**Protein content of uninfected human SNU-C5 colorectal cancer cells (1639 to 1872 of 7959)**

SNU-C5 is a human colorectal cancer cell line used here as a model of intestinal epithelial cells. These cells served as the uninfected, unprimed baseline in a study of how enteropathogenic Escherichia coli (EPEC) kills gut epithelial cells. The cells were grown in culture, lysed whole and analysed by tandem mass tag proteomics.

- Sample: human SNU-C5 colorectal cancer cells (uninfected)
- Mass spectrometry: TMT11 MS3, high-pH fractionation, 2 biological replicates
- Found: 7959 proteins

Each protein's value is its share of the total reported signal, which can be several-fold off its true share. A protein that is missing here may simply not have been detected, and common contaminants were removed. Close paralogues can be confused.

Rank	Gene	Protein id	Description	Amount (%)
1639	ARPC5	O15511	Actin-related protein 2/3 complex subunit 5	0.017
1640	RNF213	Q63HN8	E3 ubiquitin-protein ligase RNF213	0.017
1641	TMEM214	Q6NUQ4	Transmembrane protein 214	0.017
1642	SLC25A1	P53007	Tricarboxylate transport protein, mitochondrial	0.017
1643	EIF1AX	P47813	Eukaryotic translation initiation factor 1A, X-chromosomal	0.017
1644	CHMP4B	Q9H444	Charged multivesicular body protein 4b	0.017
1645	DHX16	O60231	Pre-mRNA-splicing factor ATP-dependent RNA helicase DHX16	0.017
1646	PGP	A6NDG6	Glycerol-3-phosphate phosphatase	0.016
1647	NDUFA4	O00483	Cytochrome c oxidase subunit NDUFA4	0.016
1648	TSFM	P43897	Elongation factor Ts, mitochondrial	0.016
1649	ENAH	Q8N8S7	Protein enabled homolog	0.016
1650	ZPR1	O75312	Zinc finger protein ZPR1	0.016
1651	CARM1	Q86X55	Histone-arginine methyltransferase CARM1	0.016
1652	PSMA2	P25787	Proteasome subunit alpha type-2	0.016
1653	ARHGAP12	Q8IWW6	Rho GTPase-activating protein 12	0.016
1654	OGFOD1	Q8N543	Prolyl 3-hydroxylase OGFOD1	0.016
1655	CDC42BPB	Q9Y5S2	Serine/threonine-protein kinase MRCK beta	0.016
1656	SEC23A	Q15436	Protein transport protein Sec23A	0.016
1657	VPS29	Q9UBQ0	Vacuolar protein sorting-associated protein 29	0.016
1658	DDB2	Q92466	DNA damage-binding protein 2	0.016
1659	NOL9	Q5SY16	Polynucleotide 5'-hydroxyl-kinase NOL9	0.016
1660	EXOC1	Q9NV70	Exocyst complex component 1	0.016
1661	TOMM40	O96008	Mitochondrial import receptor subunit TOM40 homolog	0.016
1662	MAP2K1	Q02750	Dual specificity mitogen-activated protein kinase kinase 1	0.016
1663	ALG5	Q9Y673	Dolichyl-phosphate beta-glucosyltransferase	0.016
1664	NELFCD	Q8IXH7	Negative elongation factor C/D	0.016
1665	NF1	P21359	Neurofibromin	0.016
1666	TAGLN	Q01995	Transgelin	0.016
1667	VPS4B	O75351	Vacuolar protein sorting-associated protein 4B	0.016
1668	SEC62	Q99442	Translocation protein SEC62	0.016
1669	MAP1S	Q66K74	Microtubule-associated protein 1S	0.016
1670	SCAF4	O95104	SR-related and CTD-associated factor 4	0.016
1671	COMT	P21964	Catechol O-methyltransferase	0.016
1672	DDX41	Q9UJV9	Probable ATP-dependent RNA helicase DDX41	0.016
1673	SLC2A1	P11166	Solute carrier family 2, facilitated glucose transporter member 1	0.016
1674	MCTS1	Q9ULC4	Malignant T-cell-amplified sequence 1	0.016
1675	RCL1	Q9Y2P8	RNA 3'-terminal phosphate cyclase-like protein	0.016
1676	PLK1	P53350	Serine/threonine-protein kinase PLK1	0.016
1677	EFHD2	Q96C19	EF-hand domain-containing protein D2	0.016
1678	UAP1	Q16222	UDP-N-acetylhexosamine pyrophosphorylase	0.016
1679	SUN2	Q9UH99	SUN domain-containing protein 2	0.016
1680	RBM8A	Q9Y5S9	RNA-binding protein 8A	0.016
1681	REEP5	Q00765	Receptor expression-enhancing protein 5	0.016
1682	GPX4	P36969	Phospholipid hydroperoxide glutathione peroxidase GPX4	0.016
1683	UTP11	Q9Y3A2	Probable U3 small nucleolar RNA-associated protein 11	0.016
1684	HDAC2	Q92769	Histone deacetylase 2	0.016
1685	ZC3H4	Q9UPT8	Zinc finger CCCH domain-containing protein 4	0.016
1686	MRPL38	Q96DV4	Large ribosomal subunit protein mL38	0.016
1687	H1-0	P07305	Histone H1.0	0.016
1688	OXSR1	O95747	Serine/threonine-protein kinase OSR1	0.016
1689	LZTFL1	Q9NQ48	Leucine zipper transcription factor-like protein 1	0.016
1690	LBR	Q14739	Delta(14)-sterol reductase LBR	0.016
1691	BOD1L1	Q8NFC6	Biorientation of chromosomes in cell division protein 1-like 1	0.016
1692	FANCI	Q9NVI1	Fanconi anemia group I protein	0.016
1693	NCLN	Q969V3	BOS complex subunit NCLN	0.016
1694	MTPN	P58546	Myotrophin	0.016
1695	CPSF3	Q9UKF6	Cleavage and polyadenylation specificity factor subunit 3	0.016
1696	SMARCAD1	Q9H4L7	SWI/SNF-related matrix-associated actin-dependent regulator of chromatin subfamily A containing DEAD/H box 1	0.016
1697	TTC4	O95801	Tetratricopeptide repeat protein 4	0.016
1698	LPP	Q93052	Lipoma-preferred partner	0.016
1699	SEC24B	O95487	Protein transport protein Sec24B	0.016
1700	MRPS7	Q9Y2R9	Small ribosomal subunit protein uS7m	0.016
1701	SFXN1	Q9H9B4	Sideroflexin-1	0.016
1702	POLD1	P28340	DNA polymerase delta catalytic subunit	0.016
1703	RSF1	Q96T23	Remodeling and spacing factor 1	0.016
1704	RABGGTA	Q92696	Geranylgeranyl transferase type-2 subunit alpha	0.016
1705	LUC7L2	Q9Y383	Putative RNA-binding protein Luc7-like 2	0.016
1706	TM9SF3	Q9HD45	Transmembrane 9 superfamily member 3	0.016
1707	PPP2R5D	Q14738	Serine/threonine-protein phosphatase 2A 56 kDa regulatory subunit delta isoform	0.016
1708	SH3BGRL	O75368	Adapter SH3BGRL	0.016
1709	PRPS2	P11908	Ribose-phosphate pyrophosphokinase 2	0.016
1710	SNX12	Q9UMY4	Sorting nexin-12	0.016
1711	TEX10	Q9NXF1	Testis-expressed protein 10	0.016
1712	PREB	Q9HCU5	Guanine nucleotide-exchange factor SEC12	0.016
1713	COPG2	Q9UBF2	Coatomer subunit gamma-2	0.016
1714	USP15	Q9Y4E8	Ubiquitin carboxyl-terminal hydrolase 15	0.016
1715	DCP1A	Q9NPI6	mRNA-decapping enzyme 1A	0.016
1716	TPM4	P67936	Tropomyosin alpha-4 chain	0.016
1717	MAD1L1	Q9Y6D9	Mitotic spindle assembly checkpoint protein MAD1	0.016
1718	POLR3A	O14802	DNA-directed RNA polymerase III subunit RPC1	0.016
1719	MRPS15	P82914	Small ribosomal subunit protein uS15m	0.016
1720	BCCIP	Q9P287	BRCA2 and CDKN1A-interacting protein	0.016
1721	YKT6	O15498	Synaptobrevin homolog YKT6	0.016
1722	BTAF1	O14981	TATA-binding protein-associated factor 172	0.016
1723	FIP1L1	Q6UN15	Pre-mRNA 3'-end-processing factor FIP1	0.016
1724	SYNJ2BP	P57105	Synaptojanin-2-binding protein	0.016
1725	METAP2	P50579	Methionine aminopeptidase 2	0.016
1726	SURF6	O75683	Surfeit locus protein 6	0.016
1727	PPIE	Q9UNP9	Peptidyl-prolyl cis-trans isomerase E	0.016
1728	NDC80	O14777	Kinetochore protein NDC80 homolog	0.016
1729	LARP4B	Q92615	La-related protein 4B	0.016
1730	SLIRP	Q9GZT3	SRA stem-loop-interacting RNA-binding protein, mitochondrial	0.016
1731	CMBL	Q96DG6	Carboxymethylenebutenolidase homolog	0.016
1732	KIF20B	Q96Q89	Kinesin-like protein KIF20B	0.016
1733	VPS13C	Q709C8	Intermembrane lipid transfer protein VPS13C	0.016
1734	MAGED2	Q9UNF1	Melanoma-associated antigen D2	0.016
1735	GATAD2B	Q8WXI9	Transcriptional repressor p66-beta	0.016
1736	CWC22	Q9HCG8	Pre-mRNA-splicing factor CWC22 homolog	0.016
1737	MALT1	Q9UDY8	Mucosa-associated lymphoid tissue lymphoma translocation protein 1	0.016
1738	SDF4	Q9BRK5	45 kDa calcium-binding protein	0.016
1739	PFDN1	O60925	Prefoldin subunit 1	0.016
1740	CAMSAP2	Q08AD1	Calmodulin-regulated spectrin-associated protein 2	0.016
1741	ALDOC	P09972	Fructose-bisphosphate aldolase C	0.016
1742	DBI	P07108	Acyl-CoA-binding protein	0.016
1743	ELOB	Q15370	Elongin-B	0.016
1744	ATOX1	O00244	Copper transport protein ATOX1	0.016
1745	TUBGCP3	Q96CW5	Gamma-tubulin complex component 3	0.016
1746	ANKRD28	O15084	Serine/threonine-protein phosphatase 6 regulatory ankyrin repeat subunit A	0.016
1747	CPNE1	Q99829	Copine-1	0.016
1748	PEA15	Q15121	Astrocytic phosphoprotein PEA-15	0.016
1749	PFN2	P35080	Profilin-2	0.016
1750	NDUFA10	O95299	NADH dehydrogenase [ubiquinone] 1 alpha subcomplex subunit 10, mitochondrial	0.016
1751	TWF2	Q6IBS0	Twinfilin-2	0.016
1752	SLC25A5	P05141	ADP/ATP translocase 2	0.016
1753	G3BP2	Q9UN86	Ras GTPase-activating protein-binding protein 2	0.016
1754	MAP2K2	P36507	Dual specificity mitogen-activated protein kinase kinase 2	0.016
1755	UCHL3	P15374	Ubiquitin carboxyl-terminal hydrolase isozyme L3	0.016
1756	SRSF11	Q05519	Serine/arginine-rich splicing factor 11	0.016
1757	RFC5	P40937	Replication factor C subunit 5	0.016
1758	NT5DC3	Q86UY8	5'-nucleotidase domain-containing protein 3	0.016
1759	SETX	Q7Z333	Probable helicase senataxin	0.016
1760	ENO2	P09104	Gamma-enolase	0.015
1761	ARFGEF2	Q9Y6D5	Brefeldin A-inhibited guanine nucleotide-exchange protein 2	0.015
1762	PRMT3	O60678	Protein arginine N-methyltransferase 3	0.015
1763	STX7	O15400	Syntaxin-7	0.015
1764	TACSTD2	P09758	Tumor-associated calcium signal transducer 2	0.015
1765	DCK	P27707	Deoxycytidine kinase	0.015
1766	SNU13	P55769	NHP2-like protein 1	0.015
1767	GAK	O14976	Cyclin-G-associated kinase	0.015
1768	ARPC1A	Q92747	Actin-related protein 2/3 complex subunit 1A	0.015
1769	ZRANB2	O95218	Zinc finger Ran-binding domain-containing protein 2	0.015
1770	LARP7	Q4G0J3	La-related protein 7	0.015
1771	TWF1	Q12792	Twinfilin-1	0.015
1772	NOL10	Q9BSC4	Nucleolar protein 10	0.015
1773	ATP1B3	P54709	Sodium/potassium-transporting ATPase subunit beta-3	0.015
1774	CLCC1	Q96S66	Chloride channel CLIC-like protein 1	0.015
1775	PLPBP	O94903	Pyridoxal phosphate homeostasis protein	0.015
1776	GCC2	Q8IWJ2	GRIP and coiled-coil domain-containing protein 2	0.015
1777	CCDC124	Q96CT7	Coiled-coil domain-containing protein 124	0.015
1778	TELO2	Q9Y4R8	Telomere length regulation protein TEL2 homolog	0.015
1779	CLASP1	Q7Z460	CLIP-associating protein 1	0.015
1780	ANAPC1	Q9H1A4	Anaphase-promoting complex subunit 1	0.015
1781	MRPL15	Q9P015	Large ribosomal subunit protein uL15m	0.015
1782	SRRM1	Q8IYB3	Serine/arginine repetitive matrix protein 1	0.015
1783	RAB11FIP1	Q6WKZ4	Rab11 family-interacting protein 1	0.015
1784	EWSR1	Q01844	RNA-binding protein EWS	0.015
1785	CMAS	Q8NFW8	N-acylneuraminate cytidylyltransferase	0.015
1786	BAZ1A	Q9NRL2	Bromodomain adjacent to zinc finger domain protein 1A	0.015
1787	PCBP2	Q15366	Poly(rC)-binding protein 2	0.015
1788	SARS2	Q9NP81	Serine--tRNA ligase, mitochondrial	0.015
1789	NDC1	Q9BTX1	Nucleoporin NDC1	0.015
1790	PFDN4	Q9NQP4	Prefoldin subunit 4	0.015
1791	SCARB2	Q14108	Lysosome membrane protein 2	0.015
1792	MOGS	Q13724	Mannosyl-oligosaccharide glucosidase	0.015
1793	UBE2I	P63279	SUMO-conjugating enzyme UBC9	0.015
1794	RAB2A	P61019	Ras-related protein Rab-2A	0.015
1795	LMAN1	P49257	Protein ERGIC-53	0.015
1796	ASL	P04424	Argininosuccinate lyase	0.015
1797	NPLOC4	Q8TAT6	Nuclear protein localization protein 4 homolog	0.015
1798	PPIL3	Q9H2H8	Peptidyl-prolyl cis-trans isomerase-like 3	0.015
1799	UBR5	O95071	E3 ubiquitin-protein ligase UBR5	0.015
1800	FECH	P22830	Ferrochelatase, mitochondrial	0.015
1801	ARMC6	Q6NXE6	Armadillo repeat-containing protein 6	0.015
1802	SBNO1	A3KN83	Protein strawberry notch homolog 1	0.015
1803	SPCS2	Q15005	Signal peptidase complex subunit 2	0.015
1804	PMPCB	O75439	Mitochondrial-processing peptidase subunit beta	0.015
1805	NOSIP	Q9Y314	Nitric oxide synthase-interacting protein	0.015
1806	PHPT1	Q9NRX4	14 kDa phosphohistidine phosphatase	0.015
1807	SKIC8	Q9GZS3	Superkiller complex protein 8	0.015
1808	MAT2B	Q9NZL9	Methionine adenosyltransferase 2 subunit beta	0.015
1809	FAM162A	Q96A26	Protein FAM162A	0.015
1810	HNRNPLL	Q8WVV9	Heterogeneous nuclear ribonucleoprotein L-like	0.015
1811	GET3	O43681	ATPase GET3	0.015
1812	LRRC40	Q9H9A6	Leucine-rich repeat-containing protein 40	0.015
1813	ARHGEF18	Q6ZSZ5	Rho guanine nucleotide exchange factor 18	0.015
1814	SLC4A1AP	Q9BWU0	Kanadaptin	0.015
1815	SSBP1	Q04837	Single-stranded DNA-binding protein, mitochondrial	0.015
1816	YME1L1	Q96TA2	ATP-dependent zinc metalloprotease YME1L1	0.015
1817	DDX39A	O00148	ATP-dependent RNA helicase DDX39A	0.015
1818	NELFA	Q9H3P2	Negative elongation factor A	0.015
1819	EPB41L1	Q9H4G0	Band 4.1-like protein 1	0.015
1820	PYCR1	P32322	Pyrroline-5-carboxylate reductase 1, mitochondrial	0.015
1821	COPE	O14579	Coatomer subunit epsilon	0.015
1822	NOL8	Q76FK4	Nucleolar protein 8	0.015
1823	RPL35	P42766	Large ribosomal subunit protein uL29	0.015
1824	ADRM1	Q16186	Proteasomal ubiquitin receptor ADRM1	0.015
1825	EXOC4	Q96A65	Exocyst complex component 4	0.015
1826	MYO9B	Q13459	Unconventional myosin-IXb	0.015
1827	MRPL39	Q9NYK5	Large ribosomal subunit protein mL39	0.015
1828	RPS14	P62263	Small ribosomal subunit protein uS11	0.015
1829	S100A13	Q99584	Protein S100-A13	0.015
1830	CLASP2	O75122	CLIP-associating protein 2	0.015
1831	NOP16	Q9Y3C1	Nucleolar protein 16	0.015
1832	SNX3	O60493	Sorting nexin-3	0.015
1833	RABGAP1	Q9Y3P9	Rab GTPase-activating protein 1	0.015
1834	BCL9L	Q86UU0	B-cell CLL/lymphoma 9-like protein	0.015
1835	PHF14	O94880	PHD finger protein 14	0.015
1836	CBX5	P45973	Chromobox protein homolog 5	0.015
1837	CLPB	Q9H078	Mitochondrial disaggregase	0.015
1838	YBX3	P16989	Y-box-binding protein 3	0.015
1839	XRN1	Q8IZH2	5'-3' exoribonuclease 1	0.015
1840	LSM2	Q9Y333	U6 snRNA-associated Sm-like protein LSm2	0.015
1841	LSM14B	Q9BX40	Protein LSM14 homolog B	0.015
1842	ATP6V1B2	P21281	V-type proton ATPase subunit B, brain isoform	0.015
1843	TOR1AIP2	Q8NFQ8	Torsin-1A-interacting protein 2	0.015
1844	ELOC	Q15369	Elongin-C	0.015
1845	ITPRID2	P28290	Protein ITPRID2	0.015
1846	NOP53	Q9NZM5	Ribosome biogenesis protein NOP53	0.015
1847	NT5E	P21589	5'-nucleotidase	0.015
1848	NUP37	Q8NFH4	Nucleoporin Nup37	0.015
1849	RBMX	P38159	RNA-binding motif protein, X chromosome	0.015
1850	CD2BP2	O95400	CD2 antigen cytoplasmic tail-binding protein 2	0.015
1851	POLRMT	O00411	DNA-directed RNA polymerase, mitochondrial	0.015
1852	IWS1	Q96ST2	Protein IWS1 homolog	0.015
1853	ME1	P48163	NADP-dependent malic enzyme	0.015
1854	PHF5A	Q7RTV0	PHD finger-like domain-containing protein 5A	0.015
1855	PLOD1	Q02809	Procollagen-lysine,2-oxoglutarate 5-dioxygenase 1	0.015
1856	SNRPB2	P08579	U2 small nuclear ribonucleoprotein B''	0.015
1857	ANKRD17	O75179	Ankyrin repeat domain-containing protein 17	0.015
1858	INTS1	Q8N201	Integrator complex subunit 1	0.015
1859	SARG	Q9BW04	Specifically androgen-regulated gene protein	0.015
1860	BYSL	Q13895	Bystin	0.015
1861	C19orf53	Q9UNZ5	Leydig cell tumor 10 kDa protein homolog	0.015
1862	SQSTM1	Q13501	Sequestosome-1	0.015
1863	UBXN1	Q04323	UBX domain-containing protein 1	0.015
1864	DCTN3	O75935	Dynactin subunit 3	0.015
1865	WTAP	Q15007	Pre-mRNA-splicing regulator WTAP	0.014
1866	ATR	Q13535	Serine/threonine-protein kinase ATR	0.014
1867	GRB2	P62993	Growth factor receptor-bound protein 2	0.014
1868	EHBP1L1	Q8N3D4	EH domain-binding protein 1-like protein 1	0.014
1869	SCYL1	Q96KG9	N-terminal kinase-like protein	0.014
1870	PPFIA1	Q13136	Liprin-alpha-1	0.014
1871	ARPC4	P59998	Actin-related protein 2/3 complex subunit 4	0.014
1872	SWAP70	Q9UH65	Switch-associated protein 70	0.014